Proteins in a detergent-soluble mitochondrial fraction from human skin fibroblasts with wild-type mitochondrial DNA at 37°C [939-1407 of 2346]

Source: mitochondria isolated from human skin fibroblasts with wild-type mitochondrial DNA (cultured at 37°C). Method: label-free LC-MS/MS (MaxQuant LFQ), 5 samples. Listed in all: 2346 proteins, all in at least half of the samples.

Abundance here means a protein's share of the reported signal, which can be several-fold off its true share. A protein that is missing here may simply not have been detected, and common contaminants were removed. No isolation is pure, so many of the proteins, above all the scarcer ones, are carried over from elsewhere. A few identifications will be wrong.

* SMCHD1 [86 ppm, seen in 4 of 5, usual location: chromosome]
* NDUFA11 [86 ppm, usual location: mitochondrion]
* RPL35 [86 ppm, usual location: cytoplasm]
* AIMP1 [86 ppm, usual location: nucleus and cytoplasm]
* CISD1 [86 ppm, usual location: mitochondrion]
* H6PD [85 ppm, usual location: endoplasmic reticulum]
* RPL28 [85 ppm, usual location: cytoplasm]
* EPB41L3 [85 ppm, usual location: cytoplasm and cytoskeleton]
* COX6A1 [85 ppm, usual location: mitochondrion]
* PLPP3 [84 ppm, usual location: cell membrane and basolateral cell membrane]
* SEC61B [84 ppm, usual location: endoplasmic reticulum]
* RPS16 [83 ppm, usual location: cytoplasm and nucleus]
* ANKLE2 [83 ppm, usual location: endoplasmic reticulum]
* PRPF40A [83 ppm, usual location: nucleus]
* RPL34 [83 ppm, usual location: cytoplasm and cytosol]
* CD276 [83 ppm, usual location: membrane]
* AK4 [83 ppm, usual location: mitochondrion]
* SLC33A1 [83 ppm, usual location: endoplasmic reticulum]
* CDC5L [82 ppm, usual location: nucleus and cytoplasm]
* DLG1 [82 ppm, usual location: cell membrane and basolateral cell membrane]
* HACL1 [82 ppm, usual location: peroxisome]
* MPST [82 ppm, usual location: cytoplasm and mitochondrion]
* FARP1 [82 ppm, usual location: cell membrane and synapse]
* PDGFRA [82 ppm, usual location: cell membrane and cell projection]
* IGFBP3 [81 ppm, usual location: secreted and nucleus]
* NOTCH2 [81 ppm, usual location: cell membrane and nucleus]
* CAMK2D [81 ppm, usual location: cell membrane and sarcolemma]
* MRPL44 [81 ppm, usual location: mitochondrion]
* SPTLC2 [81 ppm, usual location: endoplasmic reticulum]
* NDUFB3 [81 ppm, usual location: mitochondrion]
* PUF60 [81 ppm, usual location: nucleus]
* TRIM28 [80 ppm, usual location: nucleus]
* TPP1 [80 ppm, usual location: lysosome and melanosome]
* NDUFB10 [80 ppm, usual location: mitochondrion]
* LDHB [80 ppm, usual location: cytoplasm and mitochondrion]
* MANF [80 ppm, usual location: secreted and endoplasmic reticulum]
* SYPL1 [79 ppm, usual location: cytoplasmic vesicle membrane and melanosome]
* MGME1 [79 ppm, usual location: mitochondrion]
* U2AF2 [79 ppm, usual location: nucleus]
* TP53BP1 [79 ppm, usual location: nucleus and chromosome]
* ABCC1 [79 ppm, usual location: cell membrane and basolateral cell membrane]
* FNDC3A [79 ppm, usual location: Golgi]
* GLT8D1 [78 ppm, usual location: membrane]
* SLC12A2 [78 ppm, usual location: basolateral cell membrane]
* RPS14 [78 ppm, usual location: cytoplasm and nucleus]
* PSMD4 [78 ppm]
* RCN2 [78 ppm, usual location: endoplasmic reticulum]
* MRPL32 [77 ppm, usual location: mitochondrion]
* SRP14 [77 ppm, usual location: cytoplasm]
* RARS2 [77 ppm, usual location: mitochondrion]
* GPC1 [77 ppm, usual location: cell membrane and endosome]
* DNAH5 [77 ppm, seen in 3 of 5, usual location: cytoplasm and cytoskeleton]
* ADD1 [77 ppm, usual location: cytoplasm and cytoskeleton]
* SLC25A4 [77 ppm, usual location: mitochondrion and membrane]
* RPL18A [77 ppm, seen in 4 of 5, usual location: cytoplasm]
* NIPSNAP2 [77 ppm, usual location: mitochondrion]
* SMC3 [77 ppm, usual location: nucleus and chromosome]
* STXBP3 [77 ppm, usual location: cytoplasm and cytosol]
* QSOX2 [76 ppm, usual location: membrane and secreted]
* MGAT1 [76 ppm, usual location: Golgi and cytoplasm]
* DTYMK [76 ppm]
* RFTN1 [76 ppm, usual location: cell membrane and cytoplasm]
* TMX4 [76 ppm, seen in 4 of 5, usual location: nucleus and endoplasmic reticulum]
* TNPO1 [76 ppm, usual location: cytoplasm and nucleus]
* GPX1 [76 ppm, usual location: cytoplasm and mitochondrion]
* PSMA4 [76 ppm, usual location: cytoplasm and nucleus]
* CPT1A [76 ppm, usual location: mitochondrion]
* YARS2 [75 ppm, usual location: mitochondrion]
* PSMA2 [75 ppm, usual location: cytoplasm and nucleus]
* CUTA [74 ppm]
* LUM [74 ppm, usual location: secreted and extracellular space]
* RABL3 [74 ppm]
* HACD3 [74 ppm, usual location: endoplasmic reticulum]
* ACADS [74 ppm, usual location: mitochondrion]
* ARF1/ARF3 [74 ppm, usual location: Golgi and synapse]
* CTTN [74 ppm, usual location: cytoplasm and cytoskeleton]
* NEXN [74 ppm, usual location: cytoplasm and cytoskeleton]
* SMARCC2 [74 ppm, usual location: nucleus]
* MYL12A/MYL12B [74 ppm]
* CNTNAP1 [73 ppm, usual location: membrane and cell junction]
* SPCS2 [73 ppm, usual location: endoplasmic reticulum]
* RDH11 [73 ppm, usual location: endoplasmic reticulum]
* STXBP1 [73 ppm, usual location: cytoplasm and cytosol]
* LNPK [73 ppm, usual location: endoplasmic reticulum]
* RPS23 [73 ppm, usual location: cytoplasm and cytosol]
* TAPBP [72 ppm, usual location: endoplasmic reticulum]
* STING1 [72 ppm, usual location: endoplasmic reticulum and cytoplasm]
* PXDN [72 ppm, usual location: secreted and extracellular space]
* SNRNP70 [72 ppm, usual location: nucleus and nucleoplasm]
* FLOT2 [72 ppm, usual location: cell membrane and membrane]
* ANXA5 [72 ppm]
* SRRM1 [71 ppm, usual location: nucleus]
* FSCN1 [71 ppm, usual location: cytoplasm and cytosol]
* HCFC1 [71 ppm, usual location: cytoplasm and nucleus]
* DDAH2 [70 ppm, usual location: cytoplasm and mitochondrion]
* PSMB5 [70 ppm, usual location: cytoplasm and nucleus]
* PACSIN2 [70 ppm, usual location: cytoplasm and cytoskeleton]
* PRRC1 [70 ppm, usual location: Golgi and cytoplasm]
* ATP6AP1 [70 ppm, usual location: endoplasmic reticulum and cytoplasmic vesicle]
* EIF2S3/EIF2S3B [70 ppm, usual location: cytoplasm and cytosol]
* ANTXR2 [70 ppm, usual location: cell membrane and endoplasmic reticulum]
* SNU13 [69 ppm, usual location: nucleus and nucleolus]
* LAMTOR3 [69 ppm, usual location: late endosome membrane]
* ADAM10 [69 ppm, usual location: cell membrane and Golgi]
* CYB5B [69 ppm, usual location: mitochondrion]
* PSMB1 [69 ppm, usual location: cytoplasm and nucleus]
* RBMX [69 ppm, usual location: nucleus]
* RPL9 [69 ppm, usual location: cytoplasm]
* ZNF207 [69 ppm, usual location: nucleus and chromosome]
* PTCD3 [69 ppm, usual location: mitochondrion]
* ENDOG [69 ppm, usual location: mitochondrion]
* FAHD2A [69 ppm, usual location: mitochondrion]
* CD99L2 [68 ppm, usual location: cell membrane and cell junction]
* DPM1 [68 ppm, usual location: endoplasmic reticulum]
* PTCD1 [68 ppm, usual location: mitochondrion]
* VKORC1 [68 ppm, usual location: endoplasmic reticulum]
* RAE1 [68 ppm, usual location: cytoplasm and nucleus]
* DNAJC8 [67 ppm, usual location: nucleus]
* NME4 [67 ppm, usual location: mitochondrion]
* PRDX2 [67 ppm, usual location: cytoplasm]
* TCERG1 [67 ppm, usual location: nucleus]
* RPS6 [67 ppm, usual location: cytoplasm and nucleus]
* CYC1 [67 ppm, usual location: mitochondrion]
* RPL36AL [67 ppm, usual location: cytoplasm]
* EDIL3 [67 ppm, usual location: secreted]
* CEMIP [66 ppm, usual location: nucleus and cytoplasm]
* ELAVL1 [66 ppm, usual location: cytoplasm and nucleus]
* SH3GL1 [66 ppm, usual location: cytoplasm and early endosome membrane]
* MRPL41 [66 ppm, usual location: mitochondrion]
* PTX3 [66 ppm, usual location: secreted]
* RPL18 [66 ppm, usual location: cytoplasm and cytosol]
* MRPL10 [66 ppm, usual location: mitochondrion]
* KARS1 [66 ppm, usual location: cytoplasm and cytosol]
* GGCX [66 ppm, usual location: endoplasmic reticulum]
* OCC1 [66 ppm]
* SERPINB2 [66 ppm, usual location: cytoplasm and secreted]
* GALNT1 [66 ppm, usual location: Golgi and secreted]
* U2AF1 [66 ppm, usual location: nucleus]
* MRPS28 [66 ppm, usual location: mitochondrion]
* SMC1A [65 ppm, usual location: nucleus and chromosome]
* RPS27 [65 ppm, usual location: cytoplasm and nucleus]
* RAB8A [65 ppm, usual location: cell membrane and Golgi]
* FKBP2 [65 ppm, usual location: endoplasmic reticulum]
* UQCRB [65 ppm, usual location: mitochondrion]
* OXSM [65 ppm, usual location: mitochondrion]
* ACOX3 [65 ppm, usual location: peroxisome]
* NQO1 [65 ppm, usual location: cytoplasm and cytosol]
* RFC4 [64 ppm, usual location: nucleus]
* PBXIP1 [64 ppm, usual location: cytoplasm and cytoskeleton]
* AASS [64 ppm, usual location: mitochondrion]
* MYLK [64 ppm, usual location: cytoplasm and cell projection]
* DDX39A [64 ppm, usual location: nucleus and cytoplasm]
* STX12 [64 ppm, usual location: endosome membrane and Golgi]
* SIRPA/SIRPB1 [63 ppm, usual location: membrane]
* RHOT2 [63 ppm, usual location: mitochondrion]
* GOPC [63 ppm, usual location: cytoplasm and Golgi]
* NDUFA6 [63 ppm, usual location: mitochondrion]
* COX7A2 [63 ppm, seen in 4 of 5, usual location: mitochondrion]
* HDHD5 [63 ppm]
* CKAP5 [63 ppm, usual location: cytoplasm and cytoskeleton]
* THOC6 [63 ppm, usual location: nucleus]
* RPS25 [63 ppm, usual location: cytoplasm]
* HSPA13 [63 ppm, usual location: microsome and endoplasmic reticulum]
* AKR7A2 [62 ppm, usual location: mitochondrion and Golgi]
* PIGS [62 ppm, usual location: endoplasmic reticulum]
* GFM2 [62 ppm, usual location: mitochondrion]
* CLINT1 [62 ppm, usual location: cytoplasm and perinuclear region]
* RPS10 [62 ppm, usual location: cytoplasm and nucleus]
* GLIPR1 [62 ppm, usual location: membrane]
* HIP1 [62 ppm, usual location: cytoplasm and nucleus]
* SEL1L [62 ppm, usual location: endoplasmic reticulum]
* MRPS25 [62 ppm, usual location: mitochondrion]
* RNH1 [61 ppm, usual location: cytoplasm and nucleus]
* CLPTM1 [61 ppm, usual location: membrane]
* AKAP12 [61 ppm, usual location: cytoplasm and cell cortex]
* CUX1 [61 ppm, usual location: Golgi]
* PNN [61 ppm, usual location: nucleus and cell junction]
* PSIP1 [61 ppm, usual location: nucleus]
* DHX9 [61 ppm, usual location: nucleus and nucleoplasm]
* ATAD1 [61 ppm, usual location: mitochondrion and peroxisome]
* LAMTOR5 [61 ppm, usual location: lysosome and cytoplasm]
* CDH11 [61 ppm, usual location: cell membrane]
* MRPS30 [60 ppm, usual location: mitochondrion]
* WDR18 [60 ppm, usual location: nucleus and nucleolus]
* DNAJC13 [60 ppm, usual location: early endosome and early endosome membrane]
* ETF1 [60 ppm, usual location: cytoplasm]
* THOC3 [60 ppm, usual location: nucleus]
* RAB34 [60 ppm, usual location: cytoplasm and Golgi]
* SQSTM1 [60 ppm, usual location: cytoplasmic vesicle and autophagosome]
* ATP1B1 [60 ppm, usual location: cell membrane and apical cell membrane]
* UFSP2 [60 ppm, usual location: endoplasmic reticulum and cytoplasm]
* RBM39 [59 ppm, usual location: nucleus]
* NDUFA13 [59 ppm, usual location: mitochondrion and nucleus]
* CHCHD4 [59 ppm, usual location: mitochondrion]
* CAPZA2 [59 ppm]
* HNRNPA0 [59 ppm, usual location: nucleus]
* GUK1 [59 ppm, usual location: photoreceptor inner segment and cytoplasm]
* TAP1 [58 ppm, usual location: endoplasmic reticulum]
* PSMA5 [58 ppm, usual location: cytoplasm and nucleus]
* TRMT10C [58 ppm, usual location: mitochondrion]
* KANK2 [58 ppm, usual location: cytoplasm and mitochondrion]
* NRAS [58 ppm, usual location: cell membrane and Golgi]
* AARS2 [58 ppm, usual location: mitochondrion]
* PPOX [58 ppm, usual location: mitochondrion]
* MRRF [58 ppm, usual location: mitochondrion]
* ERGIC2 [58 ppm, usual location: endoplasmic reticulum and Golgi]
* TMEM165 [58 ppm, usual location: Golgi]
* LMF2 [57 ppm, usual location: endoplasmic reticulum]
* HMOX2 [57 ppm, usual location: microsome membrane and endoplasmic reticulum]
* HSPA2 [57 ppm, usual location: cytoplasm and cytoskeleton]
* DDX42 [57 ppm, usual location: cytoplasm and nucleus]
* G3BP2 [57 ppm, usual location: cytoplasm and stress granule]
* CALM3/CALM2/CALM1 [57 ppm, usual location: cytoplasm and cytoskeleton]
* NDUFS7 [57 ppm, usual location: mitochondrion]
* OXA1L [56 ppm, usual location: mitochondrion]
* STT3B [56 ppm, usual location: endoplasmic reticulum]
* AP1B1 [56 ppm, usual location: Golgi and cytoplasmic vesicle]
* MRPL46 [56 ppm, usual location: mitochondrion]
* TPM2 [56 ppm, usual location: cytoplasm and cytoskeleton]
* CLDN11 [56 ppm, usual location: cell junction and tight junction]
* ITGB3 [56 ppm, usual location: cell membrane and cell projection]
* SMARCE1 [56 ppm, usual location: nucleus]
* NDUFAF3 [56 ppm, usual location: nucleus and mitochondrion]
* FNDC3B [55 ppm, usual location: membrane]
* MRPL55 [55 ppm, usual location: mitochondrion]
* AP2M1 [55 ppm, usual location: cell membrane and membrane]
* OSBPL8 [55 ppm, usual location: endoplasmic reticulum and nucleus]
* CRIP2 [55 ppm]
* PRPF8 [54 ppm, usual location: nucleus]
* AAAS [54 ppm, usual location: nucleus and nuclear pore complex]
* SGCE [54 ppm, usual location: cell membrane and sarcolemma]
* MRPS7 [54 ppm, usual location: mitochondrion]
* BPHL [54 ppm, usual location: mitochondrion]
* RDX [54 ppm, usual location: cell membrane and cytoplasm]
* NUP58 [54 ppm, usual location: nucleus and nuclear pore complex]
* ATP5PB [53 ppm, usual location: mitochondrion]
* GJA1 [53 ppm, usual location: cell membrane and cell junction]
* MCM3 [53 ppm, usual location: nucleus and chromosome]
* DHRS7 [53 ppm, seen in 4 of 5, usual location: endoplasmic reticulum]
* ENDOD1 [53 ppm, usual location: secreted]
* GOLPH3 [53 ppm, usual location: Golgi and mitochondrion]
* EMC7 [53 ppm, usual location: endoplasmic reticulum]
* BCL2L13 [53 ppm, usual location: mitochondrion and nucleus]
* MRPL18 [53 ppm, seen in 4 of 5, usual location: mitochondrion]
* ZFPL1 [53 ppm, usual location: Golgi]
* CRELD2 [53 ppm, usual location: endoplasmic reticulum]
* ATP2C1 [53 ppm, usual location: Golgi]
* BAD [53 ppm, usual location: mitochondrion and cytoplasm]
* CTSL [52 ppm, usual location: lysosome and apical cell membrane]
* GOLM2 [52 ppm, usual location: membrane]
* WTAP [52 ppm, usual location: nucleus and nucleoplasm]
* DBT [52 ppm, usual location: mitochondrion]
* UBXN4 [52 ppm, usual location: endoplasmic reticulum and nucleus]
* DEGS1 [52 ppm, usual location: mitochondrion and endoplasmic reticulum]
* ARMCX2 [52 ppm, usual location: mitochondrion]
* ACSL1 [52 ppm, usual location: mitochondrion and peroxisome]
* SLC35B2 [52 ppm, usual location: Golgi]
* FUBP3 [52 ppm, usual location: nucleus]
* TAGLN2 [52 ppm]
* BCKDK [52 ppm, usual location: mitochondrion]
* SNX3 [51 ppm, usual location: early endosome and cytoplasmic vesicle]
* LNPEP [51 ppm, usual location: cell membrane and secreted]
* PSMD2 [51 ppm]
* LACTB [51 ppm, usual location: mitochondrion]
* SORBS3 [51 ppm, usual location: cell junction and cytoplasm]
* ERBIN [51 ppm, usual location: cell junction and hemidesmosome]
* MBOAT7 [51 ppm, usual location: endoplasmic reticulum]
* ACAD8 [51 ppm, usual location: mitochondrion]
* SLC7A1 [51 ppm, usual location: cell membrane]
* RDH13 [51 ppm, usual location: mitochondrion]
* EPN2 [51 ppm, usual location: cytoplasm and cytoplasmic vesicle]
* RAP2B [50 ppm, usual location: recycling endosome membrane]
* EMC8 [50 ppm, usual location: endoplasmic reticulum]
* TSPO [50 ppm, usual location: mitochondrion]
* SDF2L1 [50 ppm, usual location: endoplasmic reticulum]
* TEX264 [50 ppm, usual location: endoplasmic reticulum and cytoplasmic vesicle]
* ITPR3 [50 ppm, usual location: endoplasmic reticulum and cytoplasmic vesicle]
* BCAP31 [50 ppm, usual location: endoplasmic reticulum]
* EWSR1 [50 ppm, usual location: nucleus and cytoplasm]
* SOAT1 [50 ppm, usual location: endoplasmic reticulum]
* SRSF11 [50 ppm, usual location: nucleus]
* NIBAN2 [50 ppm, usual location: cytoplasm and cytosol]
* BCS1L [50 ppm, usual location: mitochondrion]
* FIP1L1 [50 ppm]
* LDLR [50 ppm, usual location: cell membrane and membrane]
* DNAJB4 [50 ppm, usual location: cytoplasm and cell membrane]
* FUNDC2 [50 ppm, usual location: mitochondrion and nucleus]
* MRPL50 [49 ppm, usual location: mitochondrion]
* LUC7L2 [49 ppm, usual location: nucleus and nucleoplasm]
* ALG5 [49 ppm, usual location: endoplasmic reticulum]
* EARS2 [49 ppm, usual location: mitochondrion]
* RTN4IP1 [49 ppm, usual location: mitochondrion]
* MFN1 [49 ppm, usual location: mitochondrion and cytoplasm]
* SLC7A5 [49 ppm, usual location: apical cell membrane and cell membrane]
* IFI16 [49 ppm, usual location: nucleus and cytoplasm]
* P3H4 [49 ppm, usual location: endoplasmic reticulum]
* CLCC1 [49 ppm, usual location: endoplasmic reticulum]
* PCMT1 [49 ppm, usual location: cytoplasm and cytosol]
* VWA8 [49 ppm, usual location: mitochondrion and peroxisome]
* DNAJA3 [48 ppm, usual location: mitochondrion and cytoplasm]
* DHRS2 [48 ppm, usual location: mitochondrion and nucleus]
* EPB41L1 [48 ppm, usual location: cytoplasm and cytoskeleton]
* ARHGAP1 [48 ppm, usual location: cytoplasm]
* SRP72 [48 ppm, usual location: cytoplasm and endoplasmic reticulum]
* CD151 [48 ppm, usual location: cell membrane]
* GATB [48 ppm, usual location: mitochondrion]
* HNRNPH3 [48 ppm, usual location: nucleus]
* SPTLC1 [48 ppm, usual location: endoplasmic reticulum]
* PVR [48 ppm, usual location: cell membrane and secreted]
* YWHAZ [48 ppm, usual location: cytoplasm and melanosome]
* RPS18 [48 ppm, usual location: cytoplasm]
* EIF4A1 [48 ppm, usual location: cytoplasm and perinuclear region]
* HSD17B11 [48 ppm, usual location: endoplasmic reticulum and lipid droplet]
* MGAT2 [47 ppm, usual location: Golgi]
* FIS1 [47 ppm, seen in 4 of 5, usual location: mitochondrion and peroxisome]
* A0A1W2PNV4, Actin-related protein 2/3 complex subunit 1A [47 ppm]
* APEX1 [47 ppm, usual location: nucleus and nucleolus]
* PCCA [47 ppm, usual location: mitochondrion]
* RAD50 [47 ppm, usual location: nucleus and chromosome]
* ATIC [47 ppm, usual location: cytoplasm and cytosol]
* TIMP2 [47 ppm, usual location: secreted]
* MMP2 [47 ppm, usual location: secreted and extracellular space]
* MYH9 [47 ppm, usual location: cytoplasm and cytoskeleton]
* FKBP7 [47 ppm, usual location: endoplasmic reticulum]
* TMF1 [47 ppm, usual location: cytoplasm and nucleus]
* NPC1 [47 ppm, usual location: late endosome membrane and lysosome]
* NECTIN2 [47 ppm, usual location: cell membrane]
* PTPN1 [47 ppm, usual location: endoplasmic reticulum]
* UACA [46 ppm, usual location: nucleus and cytoplasm]
* MRPL49 [46 ppm, usual location: mitochondrion]
* DCTN2 [46 ppm, usual location: cytoplasm and cytoskeleton]
* GALNT6 [46 ppm, usual location: Golgi]
* YLPM1 [46 ppm, usual location: nucleus]
* FGF2 [46 ppm, usual location: secreted and nucleus]
* TIMM23/TIMM23B [46 ppm, seen in 4 of 5, usual location: mitochondrion]
* MCEE [46 ppm, usual location: mitochondrion]
* SLC44A2 [46 ppm, usual location: cell membrane and mitochondrion]
* CYP20A1 [46 ppm, usual location: membrane]
* API5 [45 ppm, usual location: nucleus and cytoplasm]
* EXOC2 [45 ppm, usual location: midbody and midbody ring]
* C8orf82 [45 ppm]
* DHRS1 [45 ppm, usual location: endoplasmic reticulum]
* NDUFB9 [45 ppm, usual location: mitochondrion]
* MECR [45 ppm, usual location: mitochondrion and cytoplasm]
* ACTR1A [45 ppm, usual location: cytoplasm and cytoskeleton]
* LARS2 [45 ppm, usual location: mitochondrion]
* GDI2 [45 ppm, usual location: cytoplasm and membrane]
* ELAC2 [45 ppm, usual location: mitochondrion and nucleus]
* DDX23 [45 ppm, usual location: nucleus and chromosome]
* AK1 [45 ppm, usual location: cytoplasm]
* ACSS3 [45 ppm, usual location: mitochondrion]
* TMX2 [45 ppm, usual location: endoplasmic reticulum and mitochondrion]
* DDX46 [45 ppm, usual location: nucleus and cajal body]
* PPFIBP1 [45 ppm, usual location: cytoplasm and cell cortex]
* NDUFA4 [44 ppm, seen in 4 of 5, usual location: mitochondrion]
* UGP2 [44 ppm, usual location: cytoplasm]
* MRPS17 [44 ppm, usual location: mitochondrion]
* LAMTOR1 [44 ppm, usual location: lysosome and late endosome membrane]
* CAVIN2 [44 ppm, usual location: cytoplasm and cytosol]
* PRKAR1A [44 ppm, usual location: cell membrane]
* EFTUD2 [44 ppm, usual location: nucleus]
* CFL2 [44 ppm, usual location: nucleus and cytoplasm]
* SCO2 [44 ppm, usual location: mitochondrion]
* TPP2 [44 ppm, usual location: cytoplasm and nucleus]
* ABCB7 [44 ppm, usual location: mitochondrion]
* CHCHD6 [44 ppm, usual location: mitochondrion]
* H4C1 [44 ppm, usual location: nucleus and chromosome]
* ACSF2 [44 ppm, usual location: mitochondrion]
* COX20 [44 ppm, usual location: mitochondrion]
* MPZL1 [44 ppm, usual location: membrane]
* SYNE1 [43 ppm, usual location: nucleus and cytoplasm]
* SUPV3L1 [43 ppm, usual location: nucleus and mitochondrion]
* THOC5 [43 ppm, usual location: nucleus and cytoplasm]
* TAP2 [43 ppm, usual location: endoplasmic reticulum]
* HSP90AA1 [43 ppm, usual location: nucleus and cytoplasm]
* RBMS1 [43 ppm, usual location: nucleus]
* TRIO [43 ppm, usual location: cytoplasm and cell projection]
* SNRPC [43 ppm, seen in 4 of 5, usual location: nucleus]
* ADAM9 [43 ppm, usual location: cell membrane and secreted]
* RPS28 [43 ppm, usual location: cytoplasm and cytosol]
* DDX21 [43 ppm, usual location: nucleus and nucleolus]
* LRRFIP1 [43 ppm, usual location: nucleus and cytoplasm]
* PSMB6 [43 ppm, usual location: cytoplasm and nucleus]
* TUBB3 [42 ppm, seen in 4 of 5, usual location: cytoplasm and cytoskeleton]
* HNRNPUL2 [42 ppm, usual location: nucleus]
* ADGRL2 [42 ppm, usual location: postsynaptic cell membrane]
* RPL22L1 [42 ppm]
* CANT1 [42 ppm, usual location: endoplasmic reticulum and Golgi]
* YME1L1 [42 ppm, usual location: mitochondrion]
* HARS2 [42 ppm, usual location: mitochondrion]
* GTPBP10 [42 ppm, usual location: nucleus and nucleolus]
* CSTF1 [42 ppm, usual location: nucleus]
* SDR39U1 [42 ppm]
* PDS5B [42 ppm, usual location: nucleus]
* MRPS33 [42 ppm, usual location: mitochondrion]
* GPI [42 ppm, usual location: cytoplasm and secreted]
* RAB23 [42 ppm, usual location: cell membrane and cytoplasm]
* RP2 [42 ppm, usual location: cell membrane and cell projection]
* ALDH16A1 [41 ppm]
* RPS15 [41 ppm, usual location: cytoplasm]
* BGN [41 ppm, usual location: secreted and extracellular space]
* EIF2S2 [41 ppm, usual location: cytoplasm and cytosol]
* QARS1 [41 ppm, seen in 4 of 5, usual location: cytoplasm and cytosol]
* PCCB [41 ppm, usual location: mitochondrion]
* CPD [41 ppm, usual location: cell membrane]
* RPS9 [41 ppm, usual location: cytoplasm and nucleus]
* DDR2 [41 ppm, usual location: cell membrane]
* METTL15 [41 ppm, usual location: mitochondrion]
* CYP51A1 [41 ppm, usual location: endoplasmic reticulum and microsome membrane]
* ARHGAP17 [41 ppm, usual location: membrane and cytoplasm]
* PCNA [41 ppm, usual location: nucleus]
* TMEM30A [41 ppm, usual location: membrane and cell membrane]
* SDF2 [40 ppm, usual location: secreted]
* RBM14 [40 ppm, usual location: nucleus and nucleolus]
* DNAJC5 [40 ppm, usual location: cytoplasm and cytosol]
* GLRX5 [40 ppm, usual location: mitochondrion]
* QRSL1 [40 ppm, usual location: mitochondrion]
* TMEM87A [40 ppm, usual location: cell membrane and Golgi]
* POMK [40 ppm, usual location: endoplasmic reticulum]
* HMOX1 [40 ppm, usual location: endoplasmic reticulum]
* STMN1 [40 ppm, usual location: cytoplasm and cytoskeleton]
* TIAL1 [40 ppm, usual location: nucleus and cytoplasm]
* SYMPK [40 ppm, usual location: cytoplasm and cytoskeleton]
* ZW10 [40 ppm, usual location: cytoplasm and endoplasmic reticulum]
* CLMP [40 ppm, usual location: cell junction and tight junction]
* MBNL1/MBNL2 [40 ppm, seen in 4 of 5, usual location: nucleus and cytoplasm]
* PGAM5 [40 ppm, usual location: mitochondrion]
* UFD1 [40 ppm, usual location: nucleus and cytoplasm]
* SURF4 [40 ppm, usual location: endoplasmic reticulum and Golgi]
* NAXD [40 ppm, usual location: mitochondrion]
* MSRB2 [40 ppm, seen in 4 of 5, usual location: mitochondrion]
* SLC38A10 [40 ppm, usual location: membrane]
* PRPF31 [39 ppm, usual location: nucleus and cajal body]
* PSMD7 [39 ppm]
* CD46 [39 ppm, usual location: cytoplasmic vesicle and secretory vesicle]
* XRCC6 [39 ppm, usual location: nucleus and chromosome]
* TIMMDC1 [39 ppm, usual location: mitochondrion]
* SNAP23 [39 ppm, usual location: cell membrane and synapse]
* PSMD1 [39 ppm]
* MRPL11 [39 ppm, usual location: mitochondrion]
* NDUFAF1 [39 ppm, usual location: mitochondrion]
* ATP5MG [39 ppm, usual location: mitochondrion]
* SLC25A10 [39 ppm, usual location: mitochondrion]
* RARS1 [39 ppm, usual location: cytoplasm and cytosol]
* CNBP [39 ppm, usual location: nucleus and cytoplasm]
* TPM1 [39 ppm, usual location: cytoplasm and cytoskeleton]
* OCIAD2 [39 ppm, usual location: endosome and mitochondrion]
* CELF1 [38 ppm, usual location: nucleus and cytoplasm]
* ERGIC3 [38 ppm, usual location: endoplasmic reticulum and Golgi]
* PKD2 [38 ppm, usual location: cell projection and cilium membrane]
* RAB31 [38 ppm, usual location: Golgi and early endosome]
* PLXND1 [38 ppm, usual location: cell membrane and cell projection]
* SLC25A25 [38 ppm, usual location: mitochondrion]
* WBP11 [38 ppm, usual location: nucleus and cytoplasm]
* EXOG [38 ppm, usual location: mitochondrion]
* NBAS [38 ppm, usual location: cytoplasm and endoplasmic reticulum]
* DYNC1I2 [38 ppm, usual location: cytoplasm and cytoskeleton]
* KIAA2013 [38 ppm, usual location: membrane]
* EIF1 [38 ppm, seen in 4 of 5, usual location: cytoplasm]
* EIF4G1 [38 ppm, usual location: cytoplasm and nucleus]
* ARMC1 [38 ppm, usual location: cytoplasm and mitochondrion]
* MACROH2A1 [38 ppm, usual location: nucleus and chromosome]
* AP1G1 [37 ppm, usual location: Golgi and cytoplasmic vesicle]
* SLC1A4 [37 ppm, usual location: membrane and melanosome]
* FDX2 [37 ppm, usual location: mitochondrion]
* ABCB10 [37 ppm, usual location: mitochondrion]
* MYO1E [37 ppm, seen in 4 of 5, usual location: cytoplasm and cytoskeleton]
* EIF4H [37 ppm, usual location: cytoplasm and perinuclear region]
* RPLP1 [37 ppm, seen in 3 of 5]